# PA14_45840 YecA family protein, Pseudomonas aeruginosa

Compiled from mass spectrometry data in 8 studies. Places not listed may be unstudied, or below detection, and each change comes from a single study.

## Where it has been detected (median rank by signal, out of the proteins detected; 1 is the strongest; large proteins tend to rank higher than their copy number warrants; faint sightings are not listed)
• cultured cells [rank 1100 of 2500 (8 studies, middle half 960 to 1600)]

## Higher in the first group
• 10 µM calprotectin vs untreated — Pseudomonas aeruginosa PA14 cells grown in metal-replete chemically defined medium — 1.7× (n=5)
• 24 h carbon starvation (after nitrogen starvation) vs 48 h nitrogen starvation — Pseudomonas aeruginosa UCBPP-PA14 cells in MOPS minimal medium — 1.8× (n=4)
• nutrient-replete growth vs 48 h nitrogen starvation — Pseudomonas aeruginosa UCBPP-PA14 cells in MOPS minimal medium — 1.6× (n=4)